## Helb – DNA helicase B in Mus musculus

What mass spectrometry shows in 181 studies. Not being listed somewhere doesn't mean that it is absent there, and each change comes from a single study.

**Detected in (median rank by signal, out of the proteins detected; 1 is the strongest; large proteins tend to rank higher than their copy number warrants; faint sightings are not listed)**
MH22a cells | no. 500 of 6300 (1 study)
calvaria | no. 530 of 4600 (1 study)
forearm bone | no. 650 of 6400 (1 study)
pelvis | no. 690 of 6100 (1 study)
femur | no. 730 of 6200 (1 study)
lymph node T cells | no. 920 of 7000 (1 study)
blood myeloid cells | no. 880 of 6000 (1 study)
ML-1 cells | no. 1200 of 7000 (1 study)
N9 microglia | no. 1200 of 6300 (1 study)
Th2 cells | no. 1400 of 7200 (2 studies, 1200 to 1500)
naive CD4+ T cells | no. 1100 of 4200 (2 studies, 910 to 1300)
activated splenocytes | no. 1200 of 5000 (1 study)
activated CD4+ T cells | no. 1200 of 4600 (2 studies, 700 to 1700)
Th17 cells | no. 1300 of 4600 (2 studies, 770 to 1800)
B cells | no. 1600 of 6800 (2 studies, 930 to 2400)
T cells | no. 1800 of 6100 (3 studies, 1700 to 2600)
reticulocytes | no. 1200 of 2500 (1 study)
B16-F10 cells | no. 2000 of 7400 (1 study)
cytotoxic T cells | no. 2100 of 6600 (5 studies, 1700 to 2200)
bone marrow pro/pre-B cells | no. 1800 of 4200 (1 study)
intestinal crypts | no. 1800 of 4100 (1 study)
CD4+ T cells | no. 2400 of 7100 (6 studies, 990 to 2700)
colon epithelial cells | no. 2500 of 7300 (2 studies, 2400 to 2600)
thymus | no. 2600 of 7800 (3 studies, 2000 to 3500)
blood progenitor cells | no. 2800 of 8300 (1 study)
embryonic stem cells | no. 2300 of 5200 (21 studies, middle half 2100 to 2500)
naive CD8+ T cells | no. 2200 of 4700 (2 studies, 2200 to 2300)
spleen B cells | no. 2500 of 5900 (2 studies)
Ba/F3 cells | no. 2400 of 5300 (2 studies, 2300 to 2500)
activated T cells | no. 1600 of 2300 (1 study)
natural killer cells | no. 2300 of 4600 (1 study)
activated B cells | no. 3000 of 7800 (2 studies, 2800 to 3200)
spinal cord macrophages | no. 3100 of 8400 (1 study)
pluripotent stem cells | no. 2900 of 7000 (1 study)
AML cells | no. 2600 of 5600 (1 study)
T-cell blasts | no. 2200 of 4100 (1 study)
IMG microglial cells | no. 3100 of 7700 (2 studies, 2600 to 3600)
CGR8 cells | no. 2700 of 6000 (1 study)
gastruloids | no. 2500 of 5000 (1 study)
bone marrow-derived macrophages | no. 2800 of 6300 (6 studies, 1300 to 4400)
fibroblasts | no. 3200 of 7900 (1 study)
γδT17 cells | no. 2800 of 6100 (1 study)
CD8+ T cells | no. 3000 of 6800 (10 studies, middle half 2600 to 3300)
preosteoclasts | no. 2700 of 5600 (1 study)
LLC cells | no. 2700 of 5500 (1 study)
bone marrow inflammatory monocytes | no. 3000 of 6700 (1 study)
embryonic fibroblasts | no. 3100 of 6800 (11 studies, middle half 2700 to 3800)
RAW264.7 cells | no. 2800 of 5300 (3 studies, 2500 to 3400)
leukemia stem cells | no. 3000 of 6100 (2 studies, 2200 to 3800)
NIH-3T3 cells | no. 3300 of 6800 (3 studies, 3100 to 4300)
preMegE bone marrow progenitors | no. 2600 of 4200 (1 study)
spermatogonia | no. 3200 of 5900 (2 studies, 1700 to 4600)
NSC-34 cells | no. 3300 of 6300 (1 study)
spleen | no. 3600 of 7500 (9 studies, middle half 2500 to 4300)
B16 cells | no. 3100 of 5600 (1 study)
kidney | no. 3700 of 7600 (2 studies, 3000 to 4300)
bone marrow monocytes | no. 2700 of 4100 (1 study)
brain | no. 4100 of 9100 (2 studies, 2200 to 6000)
BMA3.1A7 cells | no. 3200 of 5500 (1 study)
immortalized bone marrow-derived macrophages | no. 3200 of 5400 (2 studies, 2600 to 3700)
bone marrow neutrophils | no. 2800 of 4200 (1 study)
MutuDC cells | no. 3500 of 6400 (1 study)
bone marrow | no. 3900 of 7600 (2 studies, 3300 to 4400)
hematopoietic progenitor cells | no. 3600 of 6600 (1 study)
embryo head | no. 3900 of 7400 (1 study)
preCFU-E bone marrow progenitors | no. 3100 of 4400 (1 study)
lung adenocarcinoma cells | no. 3500 of 5500 (1 study)
marginal zone B cells | no. 3300 of 4900 (1 study)
splenic marginal zone B cells | no. 3300 of 4900 (1 study)
hepatoma cells | no. 4400 of 8600 (1 study)
liver | no. 4000 of 7200 (12 studies, middle half 3700 to 4500)
striatum | no. 4500 of 8800 (1 study)
hippocampus | no. 4400 of 8400 (1 study)
E0771 cells | no. 3800 of 6000 (1 study)
glomeruli | no. 4900 of 9700 (1 study)
cancer-associated fibroblasts | no. 3700 of 5500 (1 study)
diaphragm | no. 3900 of 6100 (1 study)
cortical astrocytes | no. 4100 of 6500 (1 study)
anterior presomitic mesoderm | no. 4400 of 7500 (1 study)
C2C12 cells | no. 4300 of 7200 (1 study)
skin fibroblasts | no. 3700 of 5400 (1 study)
microglia | no. 4400 of 7400 (3 studies, 4000 to 4400)
J774A.1 cells | no. 4000 of 5900 (1 study)
colon | no. 4900 of 8800 (3 studies, 4000 to 5400)
colon epithelium (Mus musculus with Citrobacter rodentium) | no. 4100 of 6300 (1 study)
podocytes | no. 4500 of 7400 (1 study)
primary myoblasts | no. 4100 of 6000 (1 study)
somites | no. 4600 of 7500 (1 study)
retina | no. 4600 of 7300 (1 study)
BV-2 cells | no. 4200 of 6200 (3 studies, 4000 to 4400)
posterior presomitic mesoderm | no. 4600 of 7400 (1 study)
thoracic aorta | no. 4800 of 7900 (1 study)
neuroblastoma tumor | no. 5100 of 8200 (2 studies, 3900 to 6200)
lung | no. 4800 of 7400 (4 studies, 2700 to 6700)
muscle stem cells | no. 4700 of 6900 (1 study)
large intestine | no. 5000 of 7300 (1 study)
MIN6 cells | no. 5400 of 8300 (1 study)
kidney glomerulus | no. 5700 of 8800 (1 study)
pancreas | no. 5500 of 7900 (1 study)

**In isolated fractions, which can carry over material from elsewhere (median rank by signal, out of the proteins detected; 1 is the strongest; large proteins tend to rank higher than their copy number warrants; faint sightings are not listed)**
cerebral cortex, synaptoneurosomes | no. 250 of 2300 (1 study)
bone marrow, cytoplasm | no. 1700 of 7300 (1 study)

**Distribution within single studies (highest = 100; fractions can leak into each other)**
liver 100, kidney 99, brain 49

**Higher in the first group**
TLR9 ligand added vs none, in wild-type B cells stimulated with anti-IgM and anti-CD40, in splenic CD23+ B cells from mice, purified and stimulated in vitro: 1.5-fold (n=4)
TLR9 ligand added vs none, in Rock1 knockout B cells stimulated with anti-IgM and anti-CD40, in splenic CD23+ B cells from mice, purified and stimulated in vitro: 1.5-fold (n=4)
anti-IgM + anti-CD40 + IL-4 (40 h) vs naive, in B cells purified from lymph nodes of adult C57BL/6 mice: 1.5-fold (n=3)
anti-IgM + IL-4 (40 h) vs naive, in B cells purified from lymph nodes of adult C57BL/6 mice: 1.6-fold (n=3)
day 3 vs day 0 of reprogramming, wild-type, in mouse embryonic fibroblasts and early iPSC colonies during reprogramming with Yamanaka factors: 1.6-fold (n=3)
4 weeks vs 1 week of age, in kidney of C57BL/6J mice: 1.7-fold (n=10)
Neisseria OMVs (50 µg/mL, 24 h) vs PBS, in mouse macrophages in culture: 1.7-fold (n=3)
Mettl9 knockout vs wild type, in neural stem cells differentiated in culture from mouse E14 embryonic stem cells: 2.2-fold (n=3)
Ube2h conditional knockout (Vav1-Cre) vs wild type, in sorted blood reticulocytes of mice: 1.3-fold (n=3)
Maea conditional knockout (Vav1-Cre) vs wild type, in sorted blood reticulocytes of mice: 1.3-fold (n=2)

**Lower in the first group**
Compound 27 Elovl1 inhibitor (5 days) vs vehicle, in cytoplasmic fraction of bone marrow cells from INR leukemic mice co-cultured with bone marrow endothelial cells: 1.6-fold (n=3)
CD3/CD28 activation for 48 h vs non-stimulated, empty vector, in primary CD4+ T cells from mice transduced with an empty vector: 1.8-fold (n=4)
CRM12 C. rodentium-attached cells (6 dpi) vs uninfected, in EpCAM+ colonic epithelial cells sorted from distal colon of C57BL/6 mice: 1.4-fold (n=3)
72 h of epiblast-like cell induction vs untreated, in mouse embryonic stem cells (E14TG2a) differentiated towards epiblast-like cells: 1.7-fold (n=4)
epiblast-like stem cells (72 h) vs 2iL ground state, in mouse E14Tg2a embryonic stem cells: 1.6-fold (n=3)
2iL to serum/LIF for 1 day vs 2iL, in mouse E14Tg2a embryonic stem cells: 1.7-fold (n=3)
epiblast-like cells (48 h differentiation) vs naive embryonic stem cells, both wild type, in epiblast-like cells differentiated for 48 h from mouse J1 embryonic stem cells vs naive mouse J1 embryonic stem cells cultured in 2i/LIF: 2.2-fold (n=3)
72 h vs 0 h, in mouse embryonic stem cell-derived gastruloids: 1.6-fold (n=3)
96 h vs 0 h, in mouse embryonic stem cell-derived gastruloids: 2.1-fold (n=3)
120 h vs 0 h, in mouse embryonic stem cell-derived gastruloids: 2.7-fold (n=3)
CMTR1 conditional knockout (Emx1-Cre) vs wild type, in hippocampus of 10-week-old male mice: 1.3-fold (n=4)
tirapazamine-resistant subline (kept in 5 µM tirapazamine) vs parental line, in mouse MH22a hepatoma cells: 1.6-fold (n=3)

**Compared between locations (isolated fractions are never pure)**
kidney vs brain, in Mus musculus: 2-fold higher (n=2)
liver vs brain, in Mus musculus: 2-fold higher (n=2)
thymus vs spleen, in Mus musculus: 1.6-fold higher (n=3)

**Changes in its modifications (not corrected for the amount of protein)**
S1015 phosphorylation (Q6NVF4): JAK2 V617F vs wild-type JAK2, both untreated, in mouse Ba/F3 pro-B cells expressing JAK2: 1.8-fold lower (n=4)
S1015 phosphorylation (Q6NVF4): quizartinib (24 h) vs untreated, in mouse Ba/F3 cells expressing FLT3-ITD with the insertion in the juxtamembrane domain: 2.8-fold lower (n=4)
S1015 phosphorylation (Q6NVF4): quizartinib (24 h) vs untreated, in mouse Ba/F3 cells expressing FLT3-ITD with the insertion in the tyrosine kinase domain: 2.9-fold lower (n=4)
S1015 phosphorylation (Q6NVF4): Fgfr2 lacking exon 18 overexpression vs GFP, in mouse NMuMG mammary epithelial cells stably expressing the indicated construct: 1.6-fold lower (n=4)
S1026 phosphorylation (Q6NVF4): JAK2 V617F vs wild-type JAK2, both untreated, in mouse Ba/F3 pro-B cells expressing JAK2: 2.6-fold lower (n=4)
S1026 phosphorylation (Q6NVF4): ruxolitinib and EPO vs EPO alone, wild-type JAK2, in mouse Ba/F3 pro-B cells expressing JAK2: 4.1-fold lower (n=4)
S1026 phosphorylation (Q6NVF4): quizartinib (24 h) vs untreated, in mouse Ba/F3 cells expressing FLT3-ITD with the insertion in the juxtamembrane domain: 2.9-fold lower (n=4)
S1026 phosphorylation (Q6NVF4): HBSS starvation (1 h) vs fed DMEM, in ULK1-re-expressing cells, in ULK1/ULK2 double knockout mouse embryonic fibroblasts: 1.8-fold lower (n=5)
S1026 phosphorylation (Q6NVF4): 72 h of epiblast-like cell induction vs untreated, in mouse embryonic stem cells (E14TG2a) differentiated towards epiblast-like cells: 7.2-fold lower (n=4)
S402 phosphorylation (Q6NVF4): 72 h of epiblast-like cell induction vs untreated, in mouse embryonic stem cells (E14TG2a) differentiated towards epiblast-like cells: 2.4-fold lower (n=4)
S402 phosphorylation (Q6NVF4): day 3 vs day 1 after plating, Erk1 R84H, in mouse NIH3T3 cell clones stably expressing human Erk1: 2.1-fold higher (n=3)
S402 phosphorylation (Q6NVF4): Fgfr2 lacking exon 18 overexpression vs GFP, in mouse NMuMG mammary epithelial cells stably expressing the indicated construct: 1.6-fold lower (n=4)
S505 phosphorylation (Q6NVF4): quizartinib (24 h) vs untreated, in mouse Ba/F3 cells expressing FLT3-ITD with the insertion in the juxtamembrane domain: 2.2-fold higher (n=4)
S942 phosphorylation (Q6NVF4): BCNU and auranofin (2 h) vs untreated, both stimulated with insulin, in 3T3-L1 adipocytes differentiated in culture from fibroblasts: 2.3-fold higher (n=4)
S942 phosphorylation (Q6NVF4): insulin stimulation vs no insulin, both untreated, in 3T3-L1 adipocytes differentiated in culture from fibroblasts: 2.7-fold lower (n=4)
S942 phosphorylation (Q6NVF4): insulin (100 nM, 10 min) vs no insulin, in control cells, in mouse 3T3-L1 adipocytes differentiated in culture: 3.5-fold lower (n=6)
S942 phosphorylation (Q6NVF4): ruxolitinib and EPO vs EPO alone, wild-type JAK2, in mouse Ba/F3 pro-B cells expressing JAK2: 1.7-fold higher (n=4)
S942 phosphorylation (Q6NVF4): Fgfr2 lacking exon 18 overexpression vs GFP, in mouse NMuMG mammary epithelial cells stably expressing the indicated construct: 1.6-fold lower (n=4)
S946 phosphorylation (Q6NVF4): insulin stimulation vs no insulin, both untreated, in 3T3-L1 adipocytes differentiated in culture from fibroblasts: 2.5-fold lower (n=4)
S946 phosphorylation (Q6NVF4): ruxolitinib and EPO vs EPO alone, wild-type JAK2, in mouse Ba/F3 pro-B cells expressing JAK2: 1.6-fold higher (n=4)
T965 phosphorylation (Q6NVF4): Fgfr2 lacking exon 18 overexpression vs GFP, in mouse NMuMG mammary epithelial cells stably expressing the indicated construct: quantified only in GFP control (n=4)
T965 phosphorylation (Q6NVF4): Fgfr2 lacking exon 18 vs full-length Fgfr2, in mouse NMuMG mammary epithelial cells stably expressing the indicated construct: quantified only in Fgfr2-FL (n=4)
T992 phosphorylation (Q6NVF4): 72 h of epiblast-like cell induction vs untreated, in mouse embryonic stem cells (E14TG2a) differentiated towards epiblast-like cells: 3.7-fold lower (n=4)